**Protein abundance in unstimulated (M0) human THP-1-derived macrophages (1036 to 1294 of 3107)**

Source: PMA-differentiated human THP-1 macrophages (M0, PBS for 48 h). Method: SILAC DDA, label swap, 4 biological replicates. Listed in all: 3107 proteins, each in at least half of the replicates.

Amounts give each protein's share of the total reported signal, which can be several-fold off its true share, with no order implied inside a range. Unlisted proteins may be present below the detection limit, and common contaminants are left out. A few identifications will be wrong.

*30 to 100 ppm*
ABHD12 (Lysophosphatidylserine lipase ABHD12) [Q8N2K0]; ABHD14B (Putative protein-lysine deacylase ABHD14B) [Q96IU4]; ABHD16A (Phosphatidylserine lipase ABHD16A) [O95870]; ABR/BCR (Active breakpoint cluster region-related protein) [Q12979]; ACAA1 (3-ketoacyl-CoA thiolase, peroxisomal) [P09110]; ACAD9 (Complex I assembly factor ACAD9, mitochondrial) [Q9H845]; ACBD3 (Golgi resident protein GCP60) [Q9H3P7]; ACO1 (Cytoplasmic aconitate hydratase) [P21399].
ACOT1/ACOT6 (Acyl-coenzyme A thioesterase 1) [Q86TX2]; ACP1 (Low molecular weight phosphotyrosine protein phosphatase) [P24666]; ACTL6A/ACTL6B (Actin-like protein 6A) [O96019]; ACTR1A (Alpha-centractin) [P61163]; AK1/AK5 (Adenylate kinase isoenzyme 1) [P00568]; AK3 (GTP:AMP phosphotransferase AK3, mitochondrial) [Q9UIJ7]; ALAD (Delta-aminolevulinic acid dehydratase) [P13716]; ALDH16A1 (Aldehyde dehydrogenase family 16 member A1) [Q8IZ83].
AMPD3/AMPD1 (AMP deaminase 3) [Q01432]; ANP32E (Acidic leucine-rich nuclear phosphoprotein 32 family member E) [Q9BTT0]; AP1G1 (AP-1 complex subunit gamma-1) [O43747]; AP2S1 (AP-2 complex subunit sigma) [P53680]; APEH (Acylamino-acid-releasing enzyme) [P13798]; ARF6 (ADP-ribosylation factor 6) [P62330]; ARHGAP18 (Rho GTPase-activating protein 18) [Q8N392]; ARPC1A (Actin-related protein 2/3 complex subunit 1A) [Q92747].
ATG3 (Ubiquitin-like-conjugating enzyme ATG3) [Q9NT62]; ATP13A1 (Endoplasmic reticulum transmembrane helix translocase) [Q9HD20]; ATP6V0A1 (V-type proton ATPase 116 kDa subunit a 1) [Q93050]; ATP6V1C1/ATP6V1C2 (V-type proton ATPase subunit C 1) [P21283]; ATXN2L (Ataxin-2-like protein) [Q8WWM7]; BASP1 (Brain acid soluble protein 1) [P80723]; BRIX1 (Ribosome biogenesis protein BRX1 homolog) [Q8TDN6]; BROX (BRO1 domain-containing protein BROX) [Q5VW32].
BUB3 (Mitotic checkpoint protein BUB3) [O43684]; BZW1 (eIF5-mimic protein 2) [Q7L1Q6]; CAD (Multifunctional protein CAD) [P27708]; CADM1 (Cell adhesion molecule 1) [Q9BY67]; CARS1 (Cysteine--tRNA ligase, cytoplasmic) [P49589]; CCDC22 (Coiled-coil domain-containing protein 22) [O60826]; CD44 (CD44 antigen) [P16070]; CD81 (CD81 antigen) [P60033].
CDC5L (Cell division cycle 5-like protein) [Q99459]; CDK6/CDK2/CDK3/… (Cyclin-dependent kinase 6) [Q00534]; CERS2 (Ceramide synthase 2) [Q96G23]; CHORDC1 (Cysteine and histidine-rich domain-containing protein 1) [Q9UHD1]; CKB (Creatine kinase B-type) [P12277]; CLTA (Clathrin light chain A) [P09496]; CMAS (N-acylneuraminate cytidylyltransferase) [Q8NFW8]; CNP (2',3'-cyclic-nucleotide 3'-phosphodiesterase) [P09543].
COASY (Bifunctional coenzyme A synthase) [Q13057]; COPS2 (COP9 signalosome complex subunit 2) [P61201]; COPS4 (COP9 signalosome complex subunit 4) [Q9BT78]; CPPED1 (Serine/threonine-protein phosphatase CPPED1) [Q9BRF8]; CPSF6 (Cleavage and polyadenylation specificity factor subunit 6) [Q16630]; CPT1A (Carnitine O-palmitoyltransferase 1, liver isoform) [P50416]; CRTAP (Cartilage-associated protein) [O75718]; CSNK2A1/CSNK2A3 (Casein kinase II subunit alpha) [P68400].
CYB5R1 (NADH-cytochrome b5 reductase 1) [Q9UHQ9]; DARS2 (Aspartate--tRNA ligase, mitochondrial) [Q6PI48]; DAZAP1 (DAZ-associated protein 1) [Q96EP5]; DDRGK1 (DDRGK domain-containing protein 1) [Q96HY6]; DDX18 (ATP-dependent RNA helicase DDX18) [Q9NVP1]; DDX19B (ATP-dependent RNA helicase DDX19B) [Q9UMR2]; DDX39A (ATP-dependent RNA helicase DDX39A) [O00148]; DEK (Protein DEK) [P35659].
DIAPH1 (Protein diaphanous homolog 1) [O60610]; DKC1 (H/ACA ribonucleoprotein complex subunit DKC1) [O60832]; DLAT (Dihydrolipoyllysine-residue acetyltransferase component of pyruvate dehydrogenase complex, mitochondrial) [P10515]; DPM1 (Dolichol-phosphate mannosyltransferase subunit 1) [O60762]; DSTN (Destrin) [P60981]; DUSP3 (Dual specificity protein phosphatase 3) [P51452]; EBP (3-beta-hydroxysteroid-Delta(8),Delta(7)-isomerase) [Q15125]; ECHS1 (Enoyl-CoA hydratase, mitochondrial) [P30084].
ECI1 (Enoyl-CoA delta isomerase 1, mitochondrial) [P42126]; EDF1 (Endothelial differentiation-related factor 1) [O60869]; EHD1 (EH domain-containing protein 1) [Q9H4M9]; EIF1/EIF1B (Eukaryotic translation initiation factor 1) [P41567]; EIF2A (Eukaryotic translation initiation factor 2A) [Q9BY44]; EIF2AK2 (Interferon-induced, double-stranded RNA-activated protein kinase) [P19525]; EIF3G (Eukaryotic translation initiation factor 3 subunit G) [O75821]; EIF3H (Eukaryotic translation initiation factor 3 subunit H) [O15372].
EIF3J (Eukaryotic translation initiation factor 3 subunit J) [O75822]; EIF3M (Eukaryotic translation initiation factor 3 subunit M) [Q7L2H7]; ELMO1 (Engulfment and cell motility protein 1) [Q92556]; ELOB (Elongin-B) [Q15370]; ELOVL1 (Very long chain fatty acid elongase 1) [Q9BW60]; ERH (Enhancer of rudimentary homolog) [P84090]; FBP1 (Fructose-1,6-bisphosphatase 1) [P09467]; FDFT1 (Squalene synthase) [P37268].
FEN1 (Flap endonuclease 1) [P39748]; FKBP2 (Peptidyl-prolyl cis-trans isomerase FKBP2) [P26885]; FNTA (Protein farnesyltransferase/geranylgeranyltransferase type-1 subunit alpha) [P49354]; FTH1 (Ferritin heavy chain) [P02794]; GALK1 (Galactokinase) [P51570]; GBP1 (Guanylate-binding protein 1) [P32455]; GFUS (GDP-L-fucose synthase) [Q13630]; GLA (Alpha-galactosidase A) [P06280].
GPD2 (Glycerol-3-phosphate dehydrogenase, mitochondrial) [P43304]; GRK2/GRK3 (Beta-adrenergic receptor kinase 1) [P25098]; GSS (Glutathione synthetase) [P48637]; GUSB (Beta-glucuronidase) [P08236]; GYG1 (Glycogenin-1) [P46976]; GYS1/GYS2 (Glycogen [starch] synthase, muscle) [P13807]; H1-10 (Histone H1.10) [Q92522]; H1-3 (Histone H1.3) [P16402].
HMGCL/HMGCLL1 (Hydroxymethylglutaryl-CoA lyase, mitochondrial) [P35914]; HMOX1 (Heme oxygenase 1) [P09601]; HNRNPH2 (Heterogeneous nuclear ribonucleoprotein H2) [P55795]; HNRNPH3 (Heterogeneous nuclear ribonucleoprotein H3) [P31942]; IDH3B (Isocitrate dehydrogenase [NAD] subunit beta, mitochondrial) [O43837]; IGF2BP2/IGF2BP1 (Insulin-like growth factor 2 mRNA-binding protein 2) [Q9Y6M1]; IMPA1 (Inositol monophosphatase 1) [P29218]; INF2 (Inverted formin-2) [Q27J81].
IPO9 (Importin-9) [Q96P70]; IQGAP2 (Ras GTPase-activating-like protein IQGAP2) [Q13576]; ITGAX/ITGAD (Integrin alpha-X) [P20702]; ITGB1 (Integrin beta-1) [P05556]; IVD (Isovaleryl-CoA dehydrogenase, mitochondrial) [P26440]; KATNAL2 (Katanin p60 ATPase-containing subunit A-like 2) [Q8IYT4]; LACTB (Serine beta-lactamase-like protein LACTB, mitochondrial) [P83111]; LAMTOR1 (Ragulator complex protein LAMTOR1) [Q6IAA8].
LPCAT2 (Lysophosphatidylcholine acyltransferase 2) [Q7L5N7]; LRPAP1 (Alpha-2-macroglobulin receptor-associated protein) [P30533]; LRRFIP1 (Leucine-rich repeat flightless-interacting protein 1) [Q32MZ4]; LSM2 (U6 snRNA-associated Sm-like protein LSm2) [Q9Y333]; LYZ (Lysozyme C) [P61626]; MAP2K2 (Dual specificity mitogen-activated protein kinase kinase 2) [P36507]; MAPK14 (Mitogen-activated protein kinase 14) [Q16539]; MARCKS (Myristoylated alanine-rich C-kinase substrate) [P29966].
MAT2B (Methionine adenosyltransferase 2 subunit beta) [Q9NZL9]; MCM4/MCM8 (DNA replication licensing factor MCM4) [P33991]; MCM5 (DNA replication licensing factor MCM5) [P33992]; MCM6 (DNA replication licensing factor MCM6) [Q14566]; ME1 (NADP-dependent malic enzyme) [P48163]; MOB1A/MOB1B (MOB kinase activator 1A) [Q9H8S9]; MRPL58 (Large ribosomal subunit protein mL62) [Q14197]; MRTO4 (mRNA turnover protein 4 homolog) [Q9UKD2].
MSRA (Mitochondrial peptide methionine sulfoxide reductase) [Q9UJ68]; MTHFD2 (Bifunctional methylenetetrahydrofolate dehydrogenase/cyclohydrolase, mitochondrial) [P13995]; MYO1E (Unconventional myosin-Ie) [Q12965]; MYO9B (Unconventional myosin-IXb) [Q13459]; NAA10/NAA11 (N-alpha-acetyltransferase 10) [P41227]; NAGA (Alpha-N-acetylgalactosaminidase) [P17050]; NAGK (N-acetyl-D-glucosamine kinase) [Q9UJ70]; NAP1L4 (Nucleosome assembly protein 1-like 4) [Q99733].
NCF2/ZKSCAN8 (Neutrophil cytosol factor 2) [P19878]; NCKAP1L (Nck-associated protein 1-like) [P55160]; NCSTN (Nicastrin) [Q92542]; NEDD8 (Ubiquitin-like protein NEDD8) [Q15843]; NIPSNAP1 (Protein NipSnap homolog 1) [Q9BPW8]; NIPSNAP2 (Protein NipSnap homolog 2) [O75323]; NIPSNAP3A/NIPSNAP3B (Protein NipSnap homolog 3A) [Q9UFN0]; NLN (Neurolysin, mitochondrial) [Q9BYT8].
NRAS/HRAS/KRAS (GTPase NRas) [P01111]; NRDC (Nardilysin) [O43847]; NSDHL (Sterol-4-alpha-carboxylate 3-dehydrogenase, decarboxylating) [Q15738]; NUDT21 (Cleavage and polyadenylation specificity factor subunit 5) [O43809]; OSBP/OSBP2 (Oxysterol-binding protein 1) [P22059]; PABPN1 (Polyadenylate-binding protein 2) [Q86U42]; PCYOX1L (Prenylcysteine oxidase 1-like) [Q8NBM8]; PCYT1A/PCYT1B (Choline-phosphate cytidylyltransferase A) [P49585].
PDAP1 (28 kDa heat- and acid-stable phosphoprotein) [Q13442]; PDLIM5 (PDZ and LIM domain protein 5) [Q96HC4]; PDPK1/PDPK2P (3-phosphoinositide-dependent protein kinase 1) [O15530]; PEPD (Xaa-Pro dipeptidase) [P12955]; PFKP (ATP-dependent 6-phosphofructokinase, platelet type) [Q01813]; PITPNB (Phosphatidylinositol transfer protein beta isoform) [P48739]; PMPCA (Mitochondrial-processing peptidase subunit alpha) [Q10713]; PMPCB (Mitochondrial-processing peptidase subunit beta) [O75439].
POFUT1 (GDP-fucose protein O-fucosyltransferase 1) [Q9H488]; PPP1CB (Serine/threonine-protein phosphatase PP1-beta catalytic subunit) [P62140]; PPP3CA/PPP3CB/PPP3CC (Protein phosphatase 3 catalytic subunit alpha) [Q08209]; PPP6C (Serine/threonine-protein phosphatase 6 catalytic subunit) [O00743]; PRKACA (cAMP-dependent protein kinase catalytic subunit alpha) [P17612]; PRKAR1A/PRKAR1B (cAMP-dependent protein kinase type I-alpha regulatory subunit) [P10644]; PSAT1 (Phosphoserine aminotransferase) [Q9Y617]; PSMB6 (Proteasome subunit beta type-6) [P28072].
PTDSS1 (Phosphatidylserine synthase 1) [P48651]; PTPN1 (Tyrosine-protein phosphatase non-receptor type 1) [P18031]; PTPN7/HMMR (Tyrosine-protein phosphatase non-receptor type 7) [P35236]; PYCARD (Apoptosis-associated speck-like protein containing a CARD) [Q9ULZ3]; QDPR (Dihydropteridine reductase) [P09417]; RAB13 (Ras-related protein Rab-13) [P51153]; RAB21 (Ras-related protein Rab-21) [Q9UL25]; RAB8A (Ras-related protein Rab-8A) [P61006].
RAD23A (UV excision repair protein RAD23 homolog A) [P54725]; RANGAP1 (Ran GTPase-activating protein 1) [P46060]; RAP1A (Ras-related protein Rap-1A) [P62834]; RBM8A (RNA-binding protein 8A) [Q9Y5S9]; RER1 (Protein RER1) [O15258]; RNASET2 (Ribonuclease T2) [O00584]; RPL29 (Large ribosomal subunit protein eL29) [P47914]; RPL37A/RPL37AP8 (Large ribosomal subunit protein eL43) [P61513].
RPS6KA1 (Ribosomal protein S6 kinase alpha-1) [Q15418]; RRS1 (Ribosome biogenesis regulatory protein homolog) [Q15050]; RTRAF (RNA transcription, translation and transport factor protein) [Q9Y224]; SAE1 (SUMO-activating enzyme subunit 1) [Q9UBE0]; SAFB (Scaffold attachment factor B1) [Q15424]; SAMM50 (Sorting and assembly machinery component 50 homolog) [Q9Y512]; SCAMP2 (Secretory carrier-associated membrane protein 2) [O15127]; SCAMP3 (Secretory carrier-associated membrane protein 3) [O14828].
SCFD1 (Sec1 family domain-containing protein 1) [Q8WVM8]; SCPEP1 (Retinoid-inducible serine carboxypeptidase) [Q9HB40]; SDF2L1 (Stromal cell-derived factor 2-like protein 1) [Q9HCN8]; SDHA (Succinate dehydrogenase [ubiquinone] flavoprotein subunit, mitochondrial) [P31040]; SDSL (Serine dehydratase-like) [Q96GA7]; SEC11A (Signal peptidase complex catalytic subunit SEC11A) [P67812]; SEC16A (Protein transport protein Sec16A) [O15027]; SEC24D (Protein transport protein Sec24D) [O94855].
SEL1L (Protein sel-1 homolog 1) [Q9UBV2]; SEPTIN11/SEPTIN10 (Septin-11) [Q9NVA2]; SLC25A10 (Mitochondrial dicarboxylate carrier) [Q9UBX3]; SMARCA5/SMARCA1 (SWI/SNF-related matrix-associated actin-dependent regulator of chromatin subfamily A member 5) [O60264]; SNRNP40 (U5 small nuclear ribonucleoprotein 40 kDa protein) [Q96DI7]; SNRPA1 (U2 small nuclear ribonucleoprotein A') [P09661]; SNRPB2 (U2 small nuclear ribonucleoprotein B'') [P08579]; SNRPE (Small nuclear ribonucleoprotein E) [P62304].
SNX5 (Sorting nexin-5) [Q9Y5X3]; SPCS3 (Signal peptidase complex subunit 3) [P61009]; SPN (Leukosialin) [P16150]; SRP9 (Signal recognition particle 9 kDa protein) [P49458]; SRRM2 (Serine/arginine repetitive matrix protein 2) [Q9UQ35]; SRSF10/SRSF12 (Serine/arginine-rich splicing factor 10) [O75494]; SSR1 (Translocon-associated protein subunit alpha) [P43307]; STAT6 (Signal transducer and activator of transcription 6) [P42226].
STK4 (Serine/threonine-protein kinase 4) [Q13043]; STX12 (Syntaxin-12) [Q86Y82]; SUCLA2 (Succinate--CoA ligase [ADP-forming] subunit beta, mitochondrial) [Q9P2R7]; SUCLG1 (Succinate--CoA ligase [ADP/GDP-forming] subunit alpha, mitochondrial) [P53597]; SUMF2 (Inactive C-alpha-formylglycine-generating enzyme 2) [Q8NBJ7]; TBCE (Tubulin-specific chaperone E) [Q15813]; TECR (Very-long-chain enoyl-CoA reductase) [Q9NZ01]; TES (Testin) [Q9UGI8].
TFG (Protein TFG) [Q92734]; TGM2 (Protein-glutamine gamma-glutamyltransferase 2) [P21980]; TMCO1 (Calcium load-activated calcium channel) [Q9UM00]; TMED2 (Transmembrane emp24 domain-containing protein 2) [Q15363]; TMED4 (Transmembrane emp24 domain-containing protein 4) [Q7Z7H5]; TMEM33 (Transmembrane protein 33) [P57088]; TMT1B (Thiol S-methyltransferase TMT1B) [Q6UX53]; TMX1 (Thioredoxin-related transmembrane protein 1) [Q9H3N1].
TNS3/TNS2/TNS1 (Tensin-3) [Q68CZ2]; TOLLIP (Toll-interacting protein) [Q9H0E2]; TUBA4A (Tubulin alpha-4A chain) [P68366]; TXNDC17 (Thioredoxin domain-containing protein 17) [Q9BRA2]; TXNL1 (Thioredoxin-like protein 1) [O43396]; UBA6 (Ubiquitin-like modifier-activating enzyme 6) [A0AVT1]; UBA7 (Ubiquitin-like modifier-activating enzyme 7) [P41226]; UBE2D3/UBE2D2/UBE2D4/… (Ubiquitin-conjugating enzyme E2 D3) [P61077].
UBR4 (E3 ubiquitin-protein ligase UBR4) [Q5T4S7]; UCHL3 (Ubiquitin carboxyl-terminal hydrolase isozyme L3) [P15374]; UCHL5 (Ubiquitin carboxyl-terminal hydrolase isozyme L5) [Q9Y5K5]; UGDH (UDP-glucose 6-dehydrogenase) [O60701]; UMPS (Uridine 5'-monophosphate synthase) [P11172]; UROD (Uroporphyrinogen decarboxylase) [P06132]; USP14 (Ubiquitin carboxyl-terminal hydrolase 14) [P54578]; USP5 (Ubiquitin carboxyl-terminal hydrolase 5) [P45974].
VPS26A (Vacuolar protein sorting-associated protein 26A) [O75436]; YARS2 (Tyrosine--tRNA ligase, mitochondrial) [Q9Y2Z4]; ZC3HAV1 (Zinc finger CCCH-type antiviral protein 1) [Q7Z2W4].